## Homo sapiens ELP4 Elongator complex protein 4

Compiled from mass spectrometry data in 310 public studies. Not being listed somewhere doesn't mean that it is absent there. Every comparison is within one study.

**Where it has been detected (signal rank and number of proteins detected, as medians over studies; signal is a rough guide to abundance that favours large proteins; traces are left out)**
* OV81.2 cells [rank 2100 of 7200 (1 study)]
* OCI-AML3 cells [rank 1600 of 4100 (1 study)]
* QBI-293 cells [rank 2200 of 7000 (1 study)]
* bone marrow mesenchymal stem cells [rank 1100 of 1700 (1 study)]
* sputum [rank 1400 of 2600 (1 study)]
* Ramos cells [rank 2300 of 6700 (2 studies, 920 to 3600)]
* MUTZ-3 cells [rank 1800 of 4200 (1 study)]
* lymphoma cell lines [rank 2800 of 9100 (1 study)]
* T-ALL cells [rank 2500 of 7500 (1 study)]
* cervical squamous cell carcinoma cells [rank 2500 of 6300 (1 study)]
* OV231 cells [rank 2700 of 7200 (1 study)]
* Ishikawa cells [rank 2700 of 6800 (1 study)]
* NCI-H660 cells [rank 3300 of 9500 (1 study)]
* DAOY cells [rank 2800 of 7000 (1 study)]
* RC-K8 cells [rank 3000 of 7800 (1 study)]
* differentiated neural progenitor cells [rank 2700 of 5900 (1 study)]
* LM2 cells [rank 3100 of 7400 (1 study)]
* AsPC-1 cells [rank 3000 of 6700 (1 study)]
* SW620 cells [rank 3100 of 7300 (2 studies, 2600 to 3600)]
* HMC3 cells [rank 3400 of 8200 (1 study)]
* urothelial cells (Homo sapiens with BK polyomavirus) [rank 3200 of 7500 (1 study)]
* OCI-Ly1 cells [rank 3300 of 7900 (1 study)]
* SEM cells [rank 3400 of 8100 (1 study)]
* MFM223 and MDA-MB-231 cells [rank 3200 of 6900 (1 study)]
* urothelial cells [rank 3300 of 7500 (1 study)]
* OPM-2 cells [rank 3500 of 8100 (1 study)]
* K562 cells [rank 3100 of 6500 (16 studies, middle half 2600 to 3700)]
* SW480 and SW620 cells [rank 2400 of 3700 (1 study)]
* RCC4 cells [rank 3100 of 6300 (1 study)]
* A549-ACE2 cells [rank 3100 of 6300 (1 study)]
* lentoid bodies [rank 3700 of 8700 (1 study)]
* U2OS cells [rank 3300 of 6700 (11 studies, middle half 2700 to 4200)]
* low-grade serous ovarian cancer cells [rank 2300 of 3400 (1 study)]
* OECM-1 cells [rank 3300 of 6700 (1 study)]
* prostate cancer cells [rank 4000 of 9600 (1 study)]
* BLM cells [rank 3600 of 7700 (1 study)]
* A549-ACE2 cells (Homo sapiens with Severe acute respiratory syndrome coronavirus 2) [rank 3200 of 6300 (1 study)]
* AML cells [rank 3200 of 6200 (2 studies, 2900 to 3400)]
* renal proximal tubular epithelial cells (Homo sapiens with BK polyomavirus) [rank 3600 of 7500 (1 study)]
* mesenchymal stem cells [rank 3500 of 6900 (2 studies, 3200 to 3700)]
* mobilized peripheral blood CD34+ cells [rank 3800 of 8300 (1 study)]
* Calu-3 cells (Homo sapiens with Severe acute respiratory syndrome coronavirus 2) [rank 3600 of 7500 (2 studies, 3100 to 4200)]
* LNCaP cells [rank 3900 of 8800 (1 study)]
* HFFF-TERT fibroblasts (Homo sapiens with Human betaherpesvirus 5) [rank 3700 of 7800 (1 study)]
* skin fibroblasts [rank 3600 of 7300 (2 studies, 3100 to 4200)]
* 293T cells [rank 3700 of 7600 (1 study)]
* LP-1 cells [rank 3800 of 8100 (1 study)]
* colorectal cancer organoids [rank 3400 of 6300 (2 studies, 2800 to 4000)]
* 293T cells (Homo sapiens with Severe acute respiratory syndrome coronavirus 2) [rank 3700 of 7600 (1 study)]
* renal proximal tubular epithelial cells [rank 3700 of 7500 (1 study)]
* D283 Med cells [rank 4200 of 9600 (1 study)]
* SiHa cells (Homo sapiens with Human papillomavirus type 16) [rank 2700 of 3900 (1 study)]
* MDA-MB-468 cells [rank 4000 of 8800 (2 studies, 3900 to 4200)]
* 1321N1 cells [rank 4500 of 11000 (1 study)]
* fibroblasts (Homo sapiens with human cytomegalovirus) [rank 3500 of 6600 (1 study)]
* KBM-7 cells [rank 3800 of 7500 (1 study)]
* A673 cells [rank 3400 of 5900 (2 studies)]
* pancreatic stellate cells [rank 2800 of 4200 (1 study)]
* prostate cancer organoids [rank 3700 of 7100 (1 study)]
* soleus muscle [rank 3400 of 5800 (1 study)]
* SW480 cells [rank 3800 of 7400 (6 studies, 2800 to 4000)]
* COR-L24 cells [rank 4100 of 8500 (1 study)]
* JJN-3 cells [rank 4100 of 8400 (1 study)]
* A549-hACE2 cells [rank 3700 of 6700 (1 study)]
* HaCaT cells (Homo sapiens with Human alphaherpesvirus 1) [rank 3600 of 6600 (1 study)]
* Jurkat cells [rank 3900 of 7500 (9 studies, middle half 3500 to 4300)]
* embryonic stem cells [rank 4300 of 9000 (3 studies, 4100 to 4400)]
* iPSC-derived midbrain progenitor cells [rank 3700 of 6700 (1 study)]
* Huh7 cells (Homo sapiens with Severe acute respiratory syndrome coronavirus 2) [rank 3900 of 7600 (1 study)]
* A549-hACE2 cells (Homo sapiens with Severe acute respiratory syndrome coronavirus 2) [rank 3700 of 6700 (1 study)]
* RKO cells [rank 3800 of 7100 (4 studies, 3500 to 4600)]
* SNU-C5 cells (Homo sapiens with Escherichia coli) [rank 4300 of 9100 (1 study)]
* dermal microvascular endothelial cells [rank 3700 of 6700 (2 studies)]
* sperm [rank 3800 of 6800 (2 studies, 2800 to 4700)]
* fibroblasts [rank 3900 of 7300 (1 study)]
* leukemic stem/progenitor cells [rank 4100 of 7800 (1 study)]
* MDA-MB-231 cells [rank 3700 of 6400 (11 studies, middle half 3000 to 4200)]
* fibroblasts (Homo sapiens with Murine respirovirus) [rank 3900 of 7300 (1 study)]
* dermal fibroblasts [rank 3900 of 7100 (2 studies, 2000 to 5700)]
* A431 cells [rank 4100 of 7900 (1 study)]
* NCI-H1975 cells [rank 4100 of 7900 (1 study)]
* HCT116 cells [rank 3900 of 7200 (13 studies, middle half 3400 to 4300)]
* H1299 cells [rank 4000 of 7500 (2 studies, 3900 to 4200)]
* TIG-3 cells [rank 3800 of 6700 (1 study)]
* H460 cells [rank 3800 of 6500 (1 study)]
* peripheral blood mononuclear cells [rank 3600 of 5900 (3 studies, 3500 to 4000)]
* MV4-11 cells [rank 4300 of 8400 (2 studies, 4000 to 4500)]
* UM-UC-3 cells [rank 3400 of 5200 (1 study)]
* HT-29 cells [rank 4300 of 8300 (4 studies, 3400 to 6000)]
* telencephalic organoids [rank 3600 of 5900 (1 study)]
* colon goblet cells [rank 3900 of 6800 (1 study)]
* GSC456 glioblastoma stem cells [rank 3900 of 7000 (1 study)]
* JeKo-1 cells [rank 3500 of 5500 (1 study)]
* MIA PaCa-2 cells [rank 3700 of 6100 (3 studies, 2700 to 5600)]
* KM12SM cells [rank 3800 of 6700 (1 study)]
* colorectal tumor [rank 4700 of 10000 (1 study)]
* foreskin fibroblasts [rank 4000 of 7200 (1 study)]
* memory T cells [rank 3500 of 5500 (1 study)]
* TEX cells [rank 3900 of 6800 (1 study)]
* MOLT-4 cells [rank 3400 of 5000 (1 study)]
* SK-N-BE(2) cells [rank 4200 of 7600 (1 study)]
* THP-1 cells [rank 3800 of 6100 (4 studies, 3300 to 4000)]
* SNU-C5 cells [rank 4300 of 8000 (1 study)]
* colon organoids [rank 4200 of 7500 (1 study)]
* IMR-90 cells [rank 4200 of 7500 (1 study)]
* PC-3 cells [rank 4200 of 7600 (3 studies, 4100 to 4400)]
* pancreatic islets [rank 4100 of 6900 (1 study)]
* Merkel cell carcinoma xenograft tumor (Homo sapiens with Mus musculus) [rank 5100 of 11000 (1 study)]
* embryoid bodies [rank 4200 of 7200 (1 study)]
* NB1 cells [rank 4500 of 8300 (2 studies, 3500 to 5400)]
* OVCAR-3 cells [rank 4600 of 8700 (2 studies, 3500 to 5600)]
* SH-SY5Y cells [rank 4700 of 9000 (6 studies, 3700 to 5500)]
* T47D cells [rank 3900 of 6400 (2 studies, 3700 to 4100)]
* bone marrow plasma cells [rank 3800 of 5900 (1 study)]
* MEL202 R625G-DEG cells [rank 4400 of 7900 (1 study)]
* LS1034 cells [rank 4400 of 7900 (1 study)]
* CD34+ hematopoietic stem/progenitor cells [rank 4100 of 7000 (1 study)]
* DLD-1 cells [rank 4700 of 8900 (3 studies, 3400 to 5600)]
* A549 cells [rank 4300 of 7500 (11 studies, middle half 3900 to 4800)]
* BT-549 cells [rank 4300 of 7500 (1 study)]
* Ewing sarcoma cells [rank 4200 of 7300 (1 study)]
* cancer cell lines [rank 4100 of 6900 (2 studies, 4100 to 4200)]
* LS180 cells [rank 5200 of 11000 (1 study)]
* LX-2 cells [rank 4300 of 7300 (2 studies, 3800 to 4700)]
* BT-20 cells [rank 4500 of 8100 (1 study)]
* naive T cells [rank 3700 of 5400 (1 study)]
* U-937 cells [rank 4000 of 6400 (3 studies, 4000 to 4500)]
* HUVEC-CS cells [rank 3900 of 5900 (1 study)]
* HEK293T cells [rank 4300 of 7400 (15 studies, middle half 4000 to 4800)]
* HT-1080 cells [rank 4700 of 8500 (2 studies, 4100 to 5300)]
* EOL-1 cells [rank 3900 of 5900 (1 study)]
* KM12L4a cells [rank 3800 of 5600 (1 study)]
* Huh7 cells [rank 4400 of 7600 (7 studies, 3900 to 5000)]
* MM.1S cells [rank 4400 of 7600 (2 studies, 4200 to 4700)]
* HEK293 Flp-In cells [rank 4700 of 8400 (1 study)]
* SW1990 cells [rank 4300 of 7000 (1 study)]
* SK-MEL-147 cells [rank 4600 of 8000 (1 study)]
* KG-1a cells [rank 4000 of 6000 (1 study)]
* U1 cells (Homo sapiens with Human immunodeficiency virus 1) [rank 4100 of 6400 (1 study)]
* PL-21 cells [rank 3900 of 5700 (1 study)]
* glioblastoma cells [rank 4800 of 8700 (2 studies, 3500 to 6100)]
* jejunal enteroids [rank 4200 of 6700 (1 study)]
* LPS141 cells [rank 4200 of 6600 (1 study)]
* MCF-7 cells [rank 4600 of 7900 (8 studies, middle half 4400 to 5000)]
* SUM159PT cells [rank 4100 of 6400 (2 studies, 3600 to 4700)]
* Flp-In 293 cells [rank 4600 of 7700 (1 study)]
* kidney tubular epithelial cells [rank 5000 of 9200 (1 study)]
* KM12C cells [rank 4300 of 6800 (1 study)]
* A375 cells [rank 4700 of 8100 (3 studies, 4400 to 5400)]
* lung [rank 5200 of 9800 (2 studies, 5000 to 5300)]
* neural progenitor cells [rank 4300 of 6700 (2 studies, 3900 to 4700)]
* blastocyst [rank 4000 of 5800 (1 study)]
* HEK293 cells [rank 4600 of 7500 (16 studies, middle half 3500 to 4900)]
* NCI-H2030 cells [rank 4700 of 7900 (1 study)]
* midbrain organoids [rank 4200 of 6300 (1 study)]
* Huh7 cells (Homo sapiens with MERS coronavirus) [rank 4400 of 6900 (1 study)]
* MCF10A cells [rank 4600 of 7400 (3 studies, 1100 to 6000)]
* melanoma cells [rank 4600 of 7400 (1 study)]
* OCI-AML5 cells [rank 4100 of 5900 (1 study)]
* cholangiocytes [rank 4600 of 7500 (1 study)]
* iPSC-derived astrocytes (Homo sapiens with JC polyomavirus) [rank 4700 of 7600 (1 study)]
* HaCaT cells [rank 4900 of 8400 (3 studies, 3600 to 5100)]
* PSN1 cells [rank 5100 of 8900 (1 study)]
* A2780 cells [rank 4600 of 7300 (1 study)]
* iPSC-derived cardiomyocytes [rank 5000 of 8500 (2 studies, 3900 to 6100)]
* thoracic aorta [rank 4500 of 6800 (1 study)]
* umbilical vein endothelial cells [rank 4400 of 6500 (1 study)]
* choroid plexus organoids [rank 4400 of 6300 (1 study)]
* 1BR3-hTERT cells [rank 4700 of 7400 (1 study)]
* cerebral organoids [rank 4600 of 6900 (2 studies, 3800 to 5400)]
* A-498 cells [rank 4800 of 7400 (1 study)]
* SaOS-2 cells [rank 4700 of 7000 (1 study)]
* HMy2.C1R cells [rank 4900 of 7700 (1 study)]
* HFFF2 cells (Homo sapiens with Human betaherpesvirus 5) [rank 4600 of 6800 (1 study)]
* PANC-1 cells [rank 5100 of 8200 (2 studies, 4900 to 5300)]
* GAMG cells [rank 4700 of 7000 (2 studies, 4500 to 4900)]
* pancreatic neuroendocrine neoplasm [rank 4700 of 7000 (1 study)]
* SK-MEL-28 cells [rank 5900 of 11000 (1 study)]
* brain endothelial cells [rank 5300 of 8500 (1 study)]
* white matter [rank 4800 of 6900 (1 study)]
* KCNR cells [rank 5400 of 8700 (1 study)]
* Mast97 cells [rank 5400 of 8700 (1 study)]
* MEG-01 cells [rank 5000 of 7400 (1 study)]
* HFFF-TERT fibroblasts (Homo sapiens with human cytomegalovirus) [rank 5000 of 7300 (1 study)]
* kidney endothelial cells [rank 5400 of 8500 (1 study)]
* endothelial colony forming cells [rank 5300 of 8300 (1 study)]
* lung endothelial cells [rank 5400 of 8500 (1 study)]
* aortic endothelial cells [rank 5500 of 8600 (1 study)]
* trophectoderm-like cells [rank 5500 of 8600 (1 study)]
* U-87 MG cells [rank 5300 of 7900 (2 studies, 4700 to 5900)]
* induced pluripotent stem cells [rank 5200 of 7800 (6 studies, 2700 to 5500)]
* NCI-H929 cells [rank 5500 of 8500 (1 study)]
* HUVEC [rank 5500 of 8500 (3 studies, 4300 to 5600)]
* MAST109 cells [rank 5600 of 8700 (1 study)]
* H441 cells [rank 5200 of 7600 (1 study)]
* iPSC-derived neuronal cells [rank 5300 of 7600 (1 study)]
* cardiac endothelial cells [rank 5500 of 8400 (1 study)]
* KYSE-270 cells [rank 5500 of 8300 (1 study)]
* liver endothelial cells [rank 5600 of 8400 (1 study)]
* Flp-In T-REx 293 cells [rank 5600 of 8300 (1 study)]
* HepG2 cells [rank 5600 of 8400 (4 studies, 5100 to 5900)]
* HAP1 cells [rank 5800 of 8500 (3 studies, 3600 to 6000)]
* SW1463 cells [rank 5800 of 8600 (1 study)]
* T-REx-293 cells [rank 6200 of 8900 (1 study)]
* iPSC-derived macrophages [rank 6300 of 9100 (1 study)]

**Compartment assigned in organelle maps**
* actin cytoskeleton, cytosol [HEK293 cells]
* cytosol, including cytoskeleton [MCF7 cells]
* cytosol [HEK293 cells]

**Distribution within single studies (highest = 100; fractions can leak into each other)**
* haematopoietic and lymphoid cancer cell lines 100, thyroid cancer cells 89, pleura cancer cell lines 66, large intestine cancer cell lines 65, down to biliary tract cancer cell lines 34
* T47D cells 100, CAL-51 cells 70, BT-20 cells 64, MDA-MB-157 cells 62, down to HCC38 cells 48
* COR-L24 cells 100, KYSE-270 cells 41, TT cells 32, SU.86.86 cells 16
* HuH-1 cells 100, Huh7 cells 76, HLF cells 70, HLE cells 64, down to HepG2 cells 31
* K562 cells 100, BLM cells 87, A431 cells 69, Jurkat cells 69, down to SK-MEL-2 cells 27
* AsPC-1 cells 100, MIA PaCa-2 cells 49, Panc 10.05 cells 39, SW1990 cells 39, down to HPAC cells 6
* HuH-1 cells 100, PH5CH-LTm cells 98, PH5CM-LTb1 cells 91, Huh7 cells 76, down to HepG2 cells 31

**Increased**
* osteogenic induction for 14 days vs growth medium (day 0), mock control cells — human ASC/TERT1 adipose-derived mesenchymal stem cells carrying an empty vector — 2.2-fold (n=3)
* SARS-CoV-2 infection (24 h) vs mock — human Calu-3 cells — 1.3-fold (n=3)
* day 60 vs day 5 of maturation, cTnC D65A mutant — human iPSC-derived cardiomyocytes — 3.1-fold (n=3)
* passage 0 vs day 17 of differentiation — human induced pluripotent stem cells differentiated into keratinocytes in culture — 1.6-fold (n=5)
* olaparib plus abiraterone (24 h) vs untreated — patient-derived organoids from metastatic prostate cancer (line B110L) — 1.6-fold (n=2)
* day 8 vs day 0 of neuronal induction, 2D culture — human ReNcell neural stem cells differentiated into neurons — 1.3-fold (n=2)
* day 18 vs day 0 of neuronal induction, 2D culture — human ReNcell neural stem cells differentiated into neurons — 1.4-fold (n=2)
* FT671 vs DMSO, undifferentiated — human SH-SY5Y neuroblastoma cells — 2.6-fold (n=3)
* 2% DMSO vs N2B27 medium without DMSO — human naive pluripotent stem cells differentiated in 2D culture toward trophectoderm — 1.5-fold

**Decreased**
* STBD1 siRNA knockdown vs control siRNA — human clear cell renal cell carcinoma (ccRCC) cell line cells — 1.8-fold (n=3)
* interferon gamma (600 ng/ml, 48 h) vs DMSO vehicle control — colorectal cancer patient-derived organoid cells expanded in culture — 1.6-fold (n=3)
* cortical organoids (IDMA medium) vs undifferentiated iPSCs — 10-week cortical organoids differentiated from human induced pluripotent stem cells vs human induced pluripotent stem cells (UCLiOO017-A-1 line) — quantified only in iPSC (n=3)
* orthochromatic stage vs polychromatophilic stage — FACS-sorted erythroid cells from in vitro differentiation of human CD34+ hematopoietic stem and progenitor cells — 1.6-fold (n=4)
* L444P GCase overexpression vs empty vector — human Flp-In T-REx HEK293 cells inducibly expressing V5-FLAG-tagged GCase or empty vector — 1.4-fold (n=2)
* hypoxia (1% O2, 1 week) vs normoxia (21% O2) — human HEK293 wild-type cells — 1.9-fold (n=3)
* chronic heat stress 39 °C for 4 days vs 37 °C, Hsp90β knockout — human HEK293T cells — 5.3-fold (n=3)
* miR-940 overexpression vs control pre-miR transfection — human HT-1080 fibrosarcoma cells — 1.6-fold (n=4)
* Inflachromene (5 days) vs untreated — proliferative early-passage human IMR90 lung fibroblasts — 2-fold (n=3)
* day 4 vs day 0 of neuronal differentiation — H9 human embryonic stem cells differentiating into induced neurons by NGN2 induction — 1.3-fold (n=2)
* day 6 vs day 0 of neuronal differentiation — H9 human embryonic stem cells differentiating into induced neurons by NGN2 induction — 1.5-fold (n=2)
* day 8 vs day 0 of neuronal differentiation — H9 human embryonic stem cells differentiating into induced neurons by NGN2 induction — 1.5-fold (n=2)
* day 10 vs day 0 of neuronal differentiation — H9 human embryonic stem cells differentiating into induced neurons by NGN2 induction — 1.8-fold (n=2)
* day 12 vs day 0 of neuronal differentiation — H9 human embryonic stem cells differentiating into induced neurons by NGN2 induction — 2-fold (n=2)
* day 7 of neuronal induction vs undifferentiated iPSCs — human iPSC-derived cells carrying doxycycline-inducible NGN2, cultured feeder-free — 1.8-fold (n=3)
* day 14 of neuronal induction vs undifferentiated iPSCs — human iPSC-derived cells carrying doxycycline-inducible NGN2, cultured feeder-free — 2-fold (n=3)
* day 3 of neuronal differentiation vs undifferentiated iPSCs — human KOLF2.1J iPSCs differentiated into neurons in culture — 3.2-fold (n=5)
* day 7 of neuronal differentiation vs undifferentiated iPSCs — human KOLF2.1J iPSCs differentiated into neurons in culture — quantified only in day 0 (n=5)
* day 10 of neuronal differentiation vs undifferentiated iPSCs — human KOLF2.1J iPSCs differentiated into neurons in culture — quantified only in day 0 (n=5)
* day 14 of neuronal differentiation vs undifferentiated iPSCs — human KOLF2.1J iPSCs differentiated into neurons in culture — quantified only in day 0 (n=5)
* day 5 vs day 0 of doxycycline-induced NGN3 differentiation — human NGN3-inducible iPSC-derived neurons (NGN3m line) differentiated in culture — 1.8-fold (n=3)
* day 4 of differentiation vs day 0 iPSCs — human Ff-I01 iPSCs differentiated into hepatocyte-like cells in 2D culture — 1.4-fold (n=2)
* day 7 of differentiation vs day 0 iPSCs — human Ff-I01 iPSCs differentiated into hepatocyte-like cells in 2D culture — 2.1-fold (n=3)
* day 9 of differentiation vs day 0 iPSCs — human Ff-I01 iPSCs differentiated into hepatocyte-like cells in 2D culture — 1.9-fold (n=3)
* day 11 of differentiation vs day 0 iPSCs — human Ff-I01 iPSCs differentiated into hepatocyte-like cells in 2D culture — 2-fold (n=3); this study has 3 more such comparisons
* apical-out suspension culture vs Matrigel culture, both in differentiation medium for 6 days — human jejunal enteroids derived from adult stem cells — 4.4-fold (n=4)
* tamoxifen-resistant (TAMR) vs parental, both serum-starved and unstimulated — human MCF7 breast cancer cells — 1.6-fold (n=3)
* palbociclib (7 days) vs DMSO, in serum-containing medium — human MDA-MB-231 breast cancer cells — 1.3-fold (n=2)
* JPH203 vs untreated — human MIA PaCa-2 pancreatic cancer cells — 1.4-fold (n=3)
* IGF1 supplementation vs none, day 7 of differentiation — primary human myotubes differentiated in culture from skeletal muscle myoblasts in serum-free medium — 3.9-fold (n=4)
* 5 uM brequinar (24 h) vs DMSO — human PaTu-8902 pancreatic cancer cells — 1.6-fold (n=3)
* 500 nM brequinar (7 days) vs DMSO — human PaTu-8902 pancreatic cancer cells — 2.3-fold (n=3)
* 5 uM brequinar (7 days) vs DMSO — human PaTu-8902 pancreatic cancer cells — 3.1-fold (n=3)
* 5 uM brequinar (24 h) vs DMSO — human PaTu-8988T pancreatic cancer cells — 1.5-fold (n=3)
* CTCF degradation by IAA (12 h) vs untreated — human SEM B-cell acute lymphoblastic leukemia cells carrying an auxin-inducible degron on CTCF — 1.3-fold (n=3)
* CTCF degradation by IAA (24 h) vs untreated — human SEM B-cell acute lymphoblastic leukemia cells carrying an auxin-inducible degron on CTCF — 1.7-fold (n=3)
* CTCF degradation by IAA (48 h) vs untreated — human SEM B-cell acute lymphoblastic leukemia cells carrying an auxin-inducible degron on CTCF — 1.9-fold (n=3)
* 10-fold excess cysteine vs complete medium (24 h) — human SKBR3 cells — 1.7-fold (n=3)
* Semliki Forest virus infection vs mock — human THP-1 cells — 1.7-fold (n=4)
* PMA-differentiated M0 macrophages vs undifferentiated THP-1 monocytes — PMA-differentiated human THP-1 macrophages vs human THP-1 cells — 1.9-fold (n=3)
* DON vs untreated — human U937 promonocytic cells — 1.4-fold (n=3)
* DON plus prostratin vs untreated — human U937 promonocytic cells — 1.4-fold (n=3)

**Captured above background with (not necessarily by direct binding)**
* wild-type KRAS PhastID pull-down vs no-bait control — PhastID proximity-labeling streptavidin pull-downs from human A549 cells — 34-fold (n=3)
* KRAS G12C PhastID pull-down vs no-bait control — PhastID proximity-labeling streptavidin pull-downs from human A549 cells — 26-fold (n=3)
* KRAS G12D PhastID pull-down vs no-bait control — PhastID proximity-labeling streptavidin pull-downs from human A549 cells — 38-fold (n=3)
* anti-SND1 pull-down vs IgG, SARS-CoV-2 infected cells — co-immunoprecipitations from human A549-ACE2 cells — 2.4-fold (n=2)
* APEX2-CFTR WT pull-down vs non-transfected cells — streptavidin pull-downs of biotinylated proteins from human HEK293 cells — quantified only in APEX2-CFTR WT (n=3)
* HA-miniTurboID-DPP9 pull-down vs DPP9 knockout cells without bait — streptavidin pull-downs of biotinylated proteins from human HEK293 DPP9 knockout Flp-In T-REx cells — quantified only in mTB-DPP9 bait (n=3)
* HA-miniTurboID-DPP9 S730A pull-down vs cells without bait, both with thapsigargin — streptavidin pull-downs of biotinylated proteins from human HEK293 DPP9 knockout Flp-In T-REx cells — 9.9-fold (n=2)
* HDAC1-BirA* pull-down vs BirA*-NLS — streptavidin pull-downs from human HEK293T cells transiently expressing BirA* fusion proteins — 3.3-fold (n=3)
* PSMC2-BirA* pull-down vs BirA* alone — streptavidin pull-downs from human HEK293T (Flp-In T-REx 293) cells with tetracycline-induced expression of the biotin ligase BirA*, grown with biotin — 4.7-fold (n=4)
* TRMT112-BirA* pull-down vs BirA* alone — BioID streptavidin pull-downs from human HEK293T cells — 2.6-fold (n=5)
* TurboID::SQSTM1 pull-down vs TurboID alone — streptavidin pull-downs of biotinylated proteins from human HEK-293T cells transduced with lentiviral constructs — 3.8-fold (n=4)
* BioID1-LRRK2 pull-down vs BioID1 tag alone — BioID1 streptavidin pull-downs from human HEK293T cells — 2.6-fold (n=8)
* BirA-TAZ pull-down vs BirA empty — streptavidin BioID pull-downs from human LX-2 hepatic stellate cells — 3.6-fold (n=3)
* Tks5-BirA* pull-down vs BirA* alone pull-down — avidin pull-downs of biotinylated proteins from human MDA-MB-231 breast cancer cells stably expressing BirA* fusions, grown on gelatin with biotin — 6.9-fold (n=2)
* DeltaPX-Tks5-BirA* pull-down vs BirA* alone pull-down — avidin pull-downs of biotinylated proteins from human MDA-MB-231 breast cancer cells stably expressing BirA* fusions, grown on gelatin with biotin — 12-fold (n=2)
* BirA-KINDLIN3 vs wild type, both with biotin — streptavidin pull-downs from human NB4 promyelocytic leukemia cells differentiated with ATRA for 7 days — quantified only in BirA-KINDLIN3 + biotin (n=3)
* miniTurbo-mCherry-p62 proximity labelling vs mCherry-p62 without miniTurbo — streptavidin pull-downs of biotinylated proteins from human RPE1 cells stably expressing mCherry-p62 — 2.1-fold (n=4)

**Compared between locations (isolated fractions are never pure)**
* nucleus vs cytosol, resting cells — Homo sapiens CD4+ T cells — 3.9-fold lower (n=3)
* membrane/organelle fraction vs cytosol, resting cells — Homo sapiens CD4+ T cells — 3-fold lower (n=3)
* HepG2 cells vs PH5CH hepatocytes — Homo sapiens — 1.9-fold lower (n=3)

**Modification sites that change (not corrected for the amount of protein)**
* S37 phosphorylation (Q96EB1): cisplatin for 24 h vs untreated, V5 control cells — human OVCAR5 ovarian cancer cells — 1.7-fold lower (n=4)
* S37 phosphorylation (Q96EB1): DYRK1A(WT)-SFB overexpression vs parental — human RPE-1 retinal pigment epithelial cells — 1.7-fold lower (n=4)
* S37 phosphorylation (Q96EB1): kinase-dead DYRK1A(K188R)-SFB vs wild-type DYRK1A-SFB overexpression — human RPE-1 retinal pigment epithelial cells — 1.8-fold higher (n=4)
* T39 phosphorylation (Q96EB1): USP7 inhibitor (2 h) vs untreated — human retinal pigment epithelial cells — 1.4-fold higher (n=3)
* T39 phosphorylation (Q96EB1): USP7 inhibitor (4 h) vs untreated — human retinal pigment epithelial cells — 1.9-fold higher (n=2)
* T39 phosphorylation (Q96EB1): okadaic acid vs untreated — human retinal pigment epithelial cells — 3.7-fold higher (n=3)